# Hip1r (Huntingtin-interacting protein 1-related protein), Mus musculus

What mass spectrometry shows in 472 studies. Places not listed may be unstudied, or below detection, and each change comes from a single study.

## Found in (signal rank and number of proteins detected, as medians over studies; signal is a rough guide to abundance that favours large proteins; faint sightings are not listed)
gastric epithelial cells [rank 280 of 4400 (1 study)]
glomeruli [rank 420 of 9700 (1 study)]
blood basophils [rank 350 of 3700 (1 study)]
thalamus [rank 550 of 8800 (1 study)]
B cells [rank 510 of 6000 (3 studies, 240 to 600)]
spleen B cells [rank 550 of 5900 (2 studies, 550 to 560)]
colon epithelium (Mus musculus with Citrobacter rodentium) [rank 710 of 6300 (1 study)]
alveolar type 2 cells [rank 610 of 3700 (1 study)]
cortical neurons (Mus musculus with West Nile virus) [rank 760 of 4800 (1 study)]
prefrontal cortex [rank 820 of 5600 (4 studies, 350 to 980)]
cortical astrocytes [rank 900 of 6500 (1 study)]
activated splenocytes [rank 800 of 5000 (1 study)]
kidney glomerulus [rank 1100 of 8800 (1 study)]
midbrain [rank 880 of 5100 (1 study)]
sublingual gland [rank 820 of 3900 (1 study)]
nucleus accumbens [rank 970 of 5400 (1 study)]
cultured hippocampal neurons [rank 890 of 4400 (1 study)]
NSC-34 cells [rank 1100 of 6300 (1 study)]
Th17 cells [rank 1100 of 6000 (1 study)]
hepatocytes [rank 1200 of 7100 (2 studies, 550 to 1800)]
pericytes [rank 980 of 5000 (1 study)]
cancer-associated fibroblasts [rank 1000 of 5500 (1 study)]
forebrain [rank 1200 of 7600 (1 study)]
activated B cells [rank 1200 of 7800 (2 studies, 1100 to 1400)]
saliva [rank 740 of 2700 (1 study)]
C2C12 cells [rank 1200 of 7200 (1 study)]
bone marrow neutrophils [rank 900 of 4000 (3 studies, 480 to 1400)]
lung neutrophils [rank 910 of 4000 (2 studies, 760 to 1100)]
glomerulus [rank 970 of 4200 (5 studies, 580 to 2300)]
stomach [rank 1300 of 7700 (3 studies, 1100 to 1400)]
podocytes [rank 1100 of 5500 (2 studies, 180 to 2100)]
mini-oocytes [rank 1200 of 6000 (1 study)]
full-grown oocytes [rank 880 of 3200 (2 studies, 590 to 1200)]
frontal cortex [rank 1200 of 5400 (2 studies, 440 to 1900)]
submandibular gland [rank 1100 of 3900 (1 study)]
2-cell embryo [rank 820 of 2200 (1 study)]
primary neurons [rank 1700 of 9200 (1 study)]
MII oocytes [rank 1300 of 5200 (3 studies, 1100 to 1300)]
striatum [rank 1300 of 5400 (8 studies, middle half 700 to 1700)]
late 1-cell embryo [rank 1300 of 5200 (2 studies)]
nucleus pulposus [rank 1200 of 4300 (1 study)]
late 2-cell embryo [rank 1300 of 5200 (2 studies, 1200 to 1400)]
bEnd.3 cells [rank 1300 of 5300 (2 studies, 1100 to 1600)]
type II pneumocytes [rank 750 of 1600 (1 study)]
intestine [rank 1500 of 6000 (4 studies, 1100 to 2300)]
cortical GFP-negative cells [rank 1200 of 3900 (2 studies, 340 to 2100)]
colon (Mus musculus with Citrobacter rodentium) [rank 1400 of 4700 (1 study)]
pancreatic islets [rank 1500 of 5900 (5 studies, 940 to 2100)]
oocytes [rank 1200 of 3600 (4 studies, 750 to 1600)]
mixed forebrain culture [rank 1200 of 3300 (1 study)]
ileum [rank 1600 of 6100 (1 study)]
proximal colon [rank 1600 of 5900 (1 study)]
peritoneal exudate cells [rank 1400 of 4700 (1 study)]
pancreatic beta cells [rank 1100 of 2700 (2 studies, 560 to 1600)]
MIN6 cells [rank 1600 of 5600 (2 studies, 1300 to 1800)]
femur [rank 1600 of 6200 (1 study)]
brainstem [rank 1500 of 5000 (2 studies, 1400 to 1600)]
distal colon [rank 1600 of 6000 (1 study)]
colon epithelial cells [rank 1400 of 4700 (5 studies, 390 to 2000)]
small intestine epithelium [rank 1500 of 4900 (1 study)]
calvaria [rank 1400 of 4600 (1 study)]
bone marrow pro/pre-B cells [rank 1400 of 4200 (1 study)]
pelvis [rank 1700 of 6100 (1 study)]
cortical thymic epithelial cells [rank 1200 of 2900 (1 study)]
spermatogonia [rank 1700 of 5900 (2 studies, 1300 to 2100)]
brain [rank 1500 of 4700 (44 studies, middle half 820 to 1800)]
synovial fluid cells [rank 1200 of 3100 (1 study)]
cerebral cortex [rank 1500 of 4500 (15 studies, middle half 860 to 1600)]
paw skin [rank 1900 of 6900 (2 studies, 1700 to 2000)]
lung [rank 1800 of 6300 (15 studies, middle half 1300 to 2800)]
natural killer cells [rank 1500 of 4600 (2 studies, 1000 to 2000)]
N9 microglia [rank 1800 of 6300 (1 study)]
forearm bone [rank 1800 of 6400 (1 study)]
ventral tegmental area [rank 1300 of 3200 (1 study)]
jejunum [rank 2000 of 7600 (2 studies, 1700 to 2300)]
sperm [rank 1500 of 4200 (1 study)]
cortico-hippocampal neurons [rank 1400 of 3800 (1 study)]
hippocampus [rank 1600 of 4800 (32 studies, middle half 1100 to 2100)]
marginal zone B cells [rank 1600 of 4900 (1 study)]
splenic marginal zone B cells [rank 1600 of 4900 (1 study)]
cortex [rank 1500 of 4200 (3 studies, 830 to 2600)]
cytotoxic T cells [rank 2000 of 6600 (5 studies, 1900 to 2600)]
corpus callosum [rank 1800 of 5100 (2 studies, 1400 to 2100)]
kidney medullary cells [rank 1600 of 4200 (1 study)]
intestinal crypts [rank 1600 of 3800 (2 studies, 1100 to 2000)]
E0771 cells [rank 2000 of 6000 (1 study)]
peritoneal mast cells [rank 1700 of 4700 (1 study)]
pancreas [rank 2100 of 7000 (3 studies, 630 to 2200)]
kidney [rank 2000 of 5800 (20 studies, middle half 1400 to 2600)]
lymph node T cells [rank 2200 of 7000 (1 study)]
retina [rank 1800 of 4800 (7 studies, 810 to 3800)]
Paneth cells [rank 1800 of 4600 (1 study)]
spleen [rank 2100 of 6600 (11 studies, middle half 1200 to 2900)]
Purkinje cells [rank 1400 of 2600 (1 study)]
medial prefrontal cortex [rank 1300 of 2400 (1 study)]
glomerular endothelial cells [rank 1700 of 4000 (1 study)]
Paneth cells (Mus musculus with Salmonella enterica) [rank 1800 of 4600 (1 study)]
dentate gyrus [rank 1700 of 3800 (2 studies, 1500 to 1800)]
lineage-negative bone marrow cells [rank 1700 of 4000 (1 study)]
muscle [rank 1600 of 3500 (1 study)]
round spermatids [rank 2300 of 7000 (1 study)]
astrocytes [rank 2300 of 6800 (2 studies, 2000 to 2600)]
olfactory bulb [rank 1700 of 3600 (3 studies, 1200 to 2400)]
liver [rank 2100 of 5300 (58 studies, middle half 1600 to 3000)]
blood myeloid cells [rank 2200 of 6000 (1 study)]
LM3 cells [rank 2200 of 5800 (1 study)]
brain endothelial cells [rank 1900 of 4300 (5 studies, 640 to 2600)]
Th2 cells [rank 2500 of 7200 (2 studies, 2300 to 2700)]
hypothalamus [rank 2400 of 6300 (5 studies, 1300 to 3700)]
cecal submucosal edema [rank 1400 of 2100 (1 study)]
circle of Willis [rank 1900 of 4000 (1 study)]
NIH-3T3 cells [rank 2300 of 5700 (5 studies, 660 to 3400)]
hippocampal neurons [rank 2600 of 7300 (2 studies, 2500 to 2700)]
cortical neurons [rank 2300 of 5500 (7 studies, 250 to 3100)]
cerebellum [rank 1800 of 3600 (11 studies, middle half 1400 to 2200)]
Hepa 1-6 cells [rank 2400 of 6100 (2 studies, 2300 to 2500)]
brown adipose tissue [rank 2100 of 4700 (3 studies, 1200 to 4200)]
γδT17 cells [rank 2400 of 6100 (1 study)]
spleen T cells [rank 1800 of 3300 (1 study)]
colon [rank 2100 of 4400 (8 studies, middle half 1400 to 2400)]
neural retina [rank 2500 of 6200 (2 studies, 1900 to 3100)]
intestinal epithelial cells [rank 2700 of 7300 (1 study)]
T cells [rank 2500 of 6100 (3 studies, 2200 to 3900)]
lung tumor [rank 2300 of 5000 (2 studies, 2200 to 2400)]
heart [rank 2100 of 4300 (8 studies, middle half 1600 to 2700)]
small intestine [rank 2500 of 6000 (2 studies, 2300 to 2700)]
CD8+ T cells [rank 2600 of 6600 (13 studies, middle half 1600 to 3000)]
kidney tubules [rank 2500 of 6100 (2 studies, 2400 to 2600)]
C2C12 myotubes [rank 2400 of 5300 (2 studies, 2100 to 2600)]
neuroblastoma tumor [rank 3000 of 8200 (2 studies, 2400 to 3600)]
primary hepatocytes [rank 2300 of 4900 (2 studies, 1900 to 2700)]
iKras PDAC cells [rank 2400 of 5100 (1 study)]
embryo head [rank 2800 of 7400 (1 study)]
embryonic fibroblasts [rank 2700 of 6800 (12 studies, middle half 2300 to 4400)]
embryonic cerebral cortex [rank 2600 of 6200 (2 studies, 2400 to 2800)]
intestinal organoids [rank 2500 of 5300 (2 studies, 2100 to 2800)]
AML12 cells [rank 2200 of 4100 (3 studies, 1700 to 2300)]
hippocampal CA pyramidal cell layer [rank 2100 of 3800 (1 study)]
skeletal muscle [rank 3000 of 7500 (2 studies, 1100 to 4800)]
dentate gyrus granule cell layer [rank 2100 of 3700 (1 study)]
MutuDC cells [rank 2800 of 6400 (1 study)]
heart left ventricle [rank 2500 of 5100 (2 studies)]
leukemia stem cells [rank 2700 of 6100 (2 studies, 2200 to 3200)]
embryonic stem cells [rank 3100 of 7700 (2 studies, 1300 to 4900)]
muscle stem cells [rank 2900 of 6900 (1 study)]
thoracic aorta [rank 3200 of 7900 (1 study)]
neocortex [rank 2600 of 5100 (1 study)]
activated CD4+ T cells [rank 2500 of 4600 (2 studies, 2100 to 2900)]
CD4+ T cells [rank 3100 of 7100 (5 studies, 1700 to 3500)]
forebrain excitatory neurons [rank 2500 of 4700 (1 study)]
pancreatic cancer cells [rank 3100 of 7100 (1 study)]
blood progenitor cells [rank 3400 of 8300 (1 study)]
Ba/F3 cells [rank 2600 of 4900 (1 study)]
mIMCD-3 cells [rank 2700 of 5100 (2 studies, 2000 to 3300)]
spinal cord [rank 2200 of 3400 (4 studies, 1500 to 2300)]
pancreatic epithelial cells [rank 2800 of 5400 (1 study)]
bone marrow [rank 3000 of 6200 (3 studies, 1100 to 3500)]
CGR8 cells [rank 3000 of 6000 (1 study)]
dorsal root ganglion [rank 3500 of 7900 (3 studies, 1500 to 3500)]
sciatic nerve [rank 3100 of 6400 (5 studies, 2000 to 4100)]
cortical cultures [rank 2600 of 4200 (1 study)]
MH22a cells [rank 3200 of 6300 (1 study)]
lung adenocarcinoma cells [rank 3000 of 5500 (1 study)]
naive CD8+ T cells [rank 2800 of 4700 (2 studies, 2700 to 2800)]
spermatocytes [rank 3400 of 7000 (1 study)]
hepatoma cells [rank 3700 of 8600 (1 study)]
forepaw [rank 2400 of 3500 (1 study)]
immortalized bone marrow-derived macrophages [rank 2900 of 5100 (1 study)]
Hoxb8-derived neutrophils [rank 2600 of 3900 (1 study)]
primary myoblasts [rank 3300 of 6000 (1 study)]
fibroblasts [rank 3800 of 7900 (1 study)]
T-cell blasts [rank 2800 of 4100 (1 study)]
Neuro-2a cells [rank 3300 of 5500 (2 studies, 1300 to 5200)]
pancreatic cancer organoids [rank 3200 of 5100 (1 study)]
bone marrow inflammatory monocytes [rank 3700 of 6700 (1 study)]
testis [rank 3600 of 5900 (7 studies, 690 to 6700)]
large intestine [rank 4000 of 7300 (1 study)]
small cell lung cancer cells [rank 3600 of 5700 (1 study)]
thymus [rank 4200 of 7900 (2 studies, 3900 to 4500)]
ML-1 cells [rank 4400 of 7100 (1 study)]
hippocampal graft (Homo sapiens with Mus musculus) [rank 4500 of 7600 (1 study)]
mast cells [rank 4200 of 6600 (1 study)]
posterior presomitic mesoderm [rank 4700 of 7800 (1 study)]
B16-F10 cells [rank 4700 of 7400 (1 study)]
anterior presomitic mesoderm [rank 4800 of 7800 (1 study)]
ovary [rank 4500 of 6900 (2 studies, 4100 to 5000)]
diaphragm [rank 4300 of 6100 (1 study)]
spinal cord macrophages [rank 5300 of 8400 (1 study)]
subcutaneous adipose tissue [rank 5400 of 8700 (1 study)]
visceral adipose tissue [rank 5700 of 8700 (1 study)]

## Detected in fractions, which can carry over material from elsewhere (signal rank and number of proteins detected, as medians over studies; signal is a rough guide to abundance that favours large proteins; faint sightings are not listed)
cerebral cortex, synaptoneurosomes [rank 480 of 8600 (1 study)]
cerebral cortex, synaptic fraction [rank 280 of 1700 (1 study)]
lung, extracellular vesicles [rank 430 of 3600 (1 study)]
brain, synaptic vesicles [rank 510 of 3100 (1 study)]
intestinal organoids, mitochondria [rank 540 of 2700 (1 study)]
brain, membranes [rank 690 of 4300 (2 studies, 440 to 940)]
C2C12 cells, cytoplasm [rank 920 of 6900 (1 study)]
hippocampus, synaptosomes [rank 780 of 4800 (3 studies, 600 to 2300)]
liver, post-nuclear supernatant [rank 720 of 3800 (1 study)]
inferior colliculus, synaptosome-enriched P2 fraction [rank 910 of 4700 (1 study)]
brain, synaptoneurosomes [rank 870 of 4300 (1 study)]
pancreas, soluble fraction [rank 870 of 4000 (1 study)]
SCLC cells, extracellular vesicles [rank 680 of 2300 (1 study)]
cerebral cortex, synaptosomes [rank 1100 of 6400 (2 studies, 670 to 1600)]
striatum, synaptosomes [rank 1500 of 7800 (1 study)]
bone marrow neutrophils, neutrophil extracellular traps [rank 1300 of 4600 (1 study)]
C2C12 cells, nucleus [rank 1600 of 5800 (1 study)]
lung, nuclear extract [rank 2000 of 7400 (1 study)]
brain microvessels, microvascular fragments [rank 2400 of 9100 (1 study)]
hippocampus, cytosol [rank 2200 of 7800 (1 study)]
cerebral cortex, cytosol [rank 2400 of 8200 (1 study)]

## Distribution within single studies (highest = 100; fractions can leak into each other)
podocytes 100, glomerular endothelial cells 6, mesangial cells 1
spleen 100
MII oocytes 100, late 1-cell embryo 96, late 2-cell embryo 92, 4-cell embryo 79, down to blastocyst 40
brain 100, kidney 63, liver 53
stomach 100, brain 54, small intestine 45, lung 44, down to gonadal adipose tissue 17
paw skin 100, dorsal spinal cord 63, sciatic nerve 55, dorsal root ganglion 47

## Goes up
FOXO inhibitor vs none, both under mTOR inhibitor for 5 days [single pre-implantation mouse embryos]: 1.8-fold (n=4)
Fa2h knockout vs wild type, at 13 months of age [myelin purified from brains of mice]: 1.6-fold (n=3)
PD184352 (2 uM) vs no inhibitor, both GP33-stimulated for 24 h [CD8 T cells sorted from lymph nodes of P14 TCR-transgenic mice after in vitro peptide stimulation]: 2.2-fold (n=3)
wild-type C. rodentium-attached cells (6 dpi) vs uninfected [EpCAM+ colonic epithelial cells sorted from distal colon of C57BL/6 mice]: 2.1-fold (n=3)
CRM12 C. rodentium-attached cells (6 dpi) vs uninfected [EpCAM+ colonic epithelial cells sorted from distal colon of C57BL/6 mice]: 1.9-fold (n=3)
72 h of epiblast-like cell induction vs untreated [mouse embryonic stem cells (E14TG2a) differentiated towards epiblast-like cells]: 2.2-fold (n=4)
serum/LIF steady state vs 2iL ground state [mouse E14Tg2a embryonic stem cells]: quantified only in SL steady state (n=3)
2iL to serum/LIF for 3 days vs 2iL [mouse E14Tg2a embryonic stem cells]: quantified only in SL day 3 (n=3)
2iL to serum/LIF for 7 days vs 2iL [mouse E14Tg2a embryonic stem cells]: quantified only in SL day 7 (n=3)
6-AN/Cys@ZIF-8 (24 h) vs untreated [mouse Hepa1-6 hepatoma cells]: 1.7-fold (n=4)
day 4 neutrophils vs day 0 progenitors, control cells [neutrophils differentiated from mouse Hoxb8 cells for 4 days vs mouse Hoxb8 cell-derived progenitors, before differentiation]: 7-fold (n=3)
wild-type Citrobacter rodentium infection vs uninfected [intestinal epithelial cells isolated from the colon of mice]: 1.4-fold (n=2)
differentiated enterocyte-like state (Wnt inhibition with IWP-2) vs crypt-like state (Wnt stimulation with CHIR99021) [mini-gut organoids grown from mouse Lgr5+ intestinal stem cells in Matrigel]: 1.8-fold (n=3)
differentiated (Wnt inhibition, IWP-2) vs crypt-like (Wnt stimulation, CHIR99021) [mini-gut organoids grown in Matrigel from mouse Lgr5+ intestinal stem cells]: 1.8-fold (n=3)
sepsis-associated acute kidney injury vs sepsis without kidney injury, both 24 h after LPS [kidney of adult male C57BL/6 mice]: 1.6-fold (n=6)
MC38 liver metastases vs intact liver [decellularized and ECM-enriched liver of C57BL/6 mice]: 9.4-fold (n=4)
long-acting glucagon analogue vs vehicle, chow diet [liver of mice]: 3.8-fold (n=4)
long-acting glucagon analogue vs vehicle, wild type on high-fat diet [liver of mice]: 2.9-fold (n=4)
32 °C vs 37 °C, both in 350 mOsm/l medium [quiescent primary lung fibroblasts from mice, grown to confluence in culture]: 1.4-fold (n=2)
IgE and IL-33 vs untreated [cultured primary mouse mast cells]: 1.6-fold (n=4)
4 weeks vs 1 week of age [spleen of C57BL/6J mice]: 2.2-fold (n=10)

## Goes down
trametinib plus nintedanib (3 days) vs untreated [secreted proteins in concentrated culture supernatant of mouse 9091 pancreatic cancer cells]: 1.9-fold (n=3)
LPS + IL-4 stimulation vs naive [primary B cells from mouse lymph nodes, activated in culture]: 1.7-fold (n=3)
activated vs naive [primary B cells from mouse lymph nodes]: 1.6-fold (n=3)
LPS and IL-4 (24 h) vs naive [CD19+ B cells sorted from lymph nodes of adult C57BL/6 mice]: 1.7-fold (n=3)
anti-CD40 + IL-4 (40 h) vs naive [B cells purified from lymph nodes of adult C57BL/6 mice]: 2.1-fold (n=3)
anti-IgM (40 h) vs naive [B cells purified from lymph nodes of adult C57BL/6 mice]: 1.6-fold (n=3)
anti-IgM + anti-CD40 (40 h) vs naive [B cells purified from lymph nodes of adult C57BL/6 mice]: 1.9-fold (n=3)
anti-IgM + anti-CD40 + IL-4 (40 h) vs naive [B cells purified from lymph nodes of adult C57BL/6 mice]: 1.9-fold (n=3)
anti-IgM + IL-4 (40 h) vs naive [B cells purified from lymph nodes of adult C57BL/6 mice]: 1.7-fold (n=3)
blastocyst vs full-grown oocyte [blastocysts from C57BL/6J female x PWK/PhJ male mice, cultured in vitro from 8-cell embryos vs full-grown oocytes of C57BL/6J female mice]: 11-fold (n=2)
GATA-2 -77 enhancer mutant vs wild type [FACS-sorted blood progenitor cells from mice]: 1.5-fold (n=3)
Compound 27 Elovl1 inhibitor (5 days) vs vehicle [cytoplasmic fraction of bone marrow cells from INR leukemic mice co-cultured with bone marrow endothelial cells]: 1.6-fold (n=3)
Compound 27 Elovl1 inhibitor (7 days) vs vehicle [membrane fraction of bone marrow cells from INR leukemic mice co-cultured with bone marrow endothelial cells]: 1.8-fold (n=3)
Zbed6 knockout vs wild type [C2C12 mouse myoblast cells]: 2.1-fold
FOXK1 overexpression vs empty vector, both activated with CD3/CD28 for 48 h [primary CD4+ T cells from mice transduced with a Foxk1 vector vs primary CD4+ T cells from mice transduced with an empty vector]: 1.5-fold (n=4)
ZNG1 mutant vs wild type, both with Beng50 [cultured mouse cells with mutant ZNG1 vs cultured mouse cells with wild-type ZNG1]: 2-fold (n=4)
CYLD-deficient vs wild-type, day 3 of reprogramming [mouse embryonic fibroblasts and early iPSC colonies during reprogramming with Yamanaka factors]: 1.9-fold (n=3)
CYLD-deficient vs wild-type, day 4 of reprogramming [mouse embryonic fibroblasts and early iPSC colonies during reprogramming with Yamanaka factors]: 1.6-fold (n=3)
48 h vs 0 h [mouse embryonic stem cell-derived gastruloids]: 1.8-fold (n=3)
120 h vs 0 h [mouse embryonic stem cell-derived gastruloids]: 1.6-fold (n=3)
Kras G12D induction (doxycycline 24 h) vs uninduced [organic phase (non-RNA-bound) protein fraction (OOPS) of mouse iKras pancreatic ductal adenocarcinoma cells]: 1.6-fold (n=8)
anti-THSD7A IgG vs control IgG, in wild-type mice [isolated glomeruli of mice]: 1.7-fold (n=7)
4 weeks vs 1 week of age [liver of C57BL/6J mice]: 2-fold (n=10)
IL-4 vs untreated [cultured primary mouse mast cells]: 1.7-fold (n=4)
IgE and IL-4 vs untreated [cultured primary mouse mast cells]: 1.9-fold (n=4)
IL-4 and IL-33 vs untreated [cultured primary mouse mast cells]: 1.7-fold (n=4)
IgE, IL-4 and IL-33 vs untreated [cultured primary mouse mast cells]: 1.7-fold (n=4)
Ndufs4 knockout vs non-targeting control [allograft tumors of mouse melanoma cells grown in C57BL/6 mice]: 2-fold (n=4)
cycloheximide vs control [mouse NIH/3T3 fibroblasts]: 6.5-fold (n=4)
postnatal day 15 vs day 10 [oocytes isolated from mouse ovaries]: 1.7-fold (n=6)
Mov10l1 conditional knockout vs littermate control [testes of adult mice]: 2.7-fold (n=5)
NHWD870 (4 mg/kg, 3 weeks) vs untreated [testis of six-week-old male C57 mice]: 1.5-fold (n=3)

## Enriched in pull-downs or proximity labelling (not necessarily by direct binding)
AP-2 alpha immunoprecipitation vs control IgG immunoprecipitation [anti-AP-2 alpha and control IgG immunoprecipitates from cerebellum of 8-week-old wild-type mice]: quantified only in AP-2 alpha IP (n=4)
alpha-adducin pull-down vs control IgG [co-immunoprecipitates from cultured mouse hippocampal neurons (DIV 20)]: quantified only in adducin bait (n=2)
APEX2 labeling vs APEX2-negative control [streptavidin pull-downs from striatum of adult mice with APEX2 expressed in dopaminergic neurons]: quantified only in Str APEX2 (n=4)
APEX2 labeling vs APEX2-negative control [streptavidin pull-downs from ventral midbrain of adult mice with APEX2 expressed in dopaminergic neurons]: quantified only in VM APEX2 (n=4)

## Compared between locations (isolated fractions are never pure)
GFP-positive interneurons vs GFP-negative cells, both sham [Mus musculus]: 1.7-fold lower (n=6)
kidney vs brain [Mus musculus]: 1.4-fold lower (n=2)
kidney vs brain [Mus musculus]: 1.6-fold lower (n=2)
Lgr5-high cells vs Lgr5-low cells [Mus musculus]: 1.8-fold lower (n=12)
liver vs brain [Mus musculus]: 1.5-fold lower (n=2)
liver vs brain [Mus musculus]: 1.9-fold lower (n=2)
mesangial cells vs endothelial cells [Mus musculus]: 2.5-fold lower (n=5)
podocytes vs endothelial cells [Mus musculus]: 17-fold higher (n=5)
thymus vs spleen [Mus musculus]: quantified only in spleen (n=3)

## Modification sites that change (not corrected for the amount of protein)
S19 phosphorylation (Q9JKY5): high KCl (56 mM, 5 min) vs low KCl (5.6 mM, 5 min) [cultured hippocampal neurons from mouse embryos (DIV21)]: 1.7-fold higher (n=4)
Y126 and/or Y133 and/or T134 phosphorylation (Q9JKY5): JAK2 V617F vs wild-type JAK2, both untreated [mouse Ba/F3 pro-B cells expressing JAK2]: 1.6-fold lower (n=4)
Y126 and/or Y133 and/or T134 phosphorylation (Q9JKY5): Ybx1 shRNA knockdown vs non-targeting shRNA [mouse Ba/F3 pro-B cells expressing JAK2 V617F]: 2.1-fold higher (n=4)